Entamoeba histolytica CYP1 (Peptidyl-prolyl cis-trans isomerase)

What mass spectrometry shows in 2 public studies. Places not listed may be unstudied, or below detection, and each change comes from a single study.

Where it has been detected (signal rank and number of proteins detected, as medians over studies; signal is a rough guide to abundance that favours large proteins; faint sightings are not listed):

• cultured cells [no. 38 of 1800 (1 study)]
• 3D intestinal model (Homo sapiens with Entamoeba histolytica) [no. 250 of 1200 (1 study)]

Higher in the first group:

• Entamoeba histolytica infection vs uninfected, in 3D intestinal tissue model of human colon: quantified only in infected (n=3)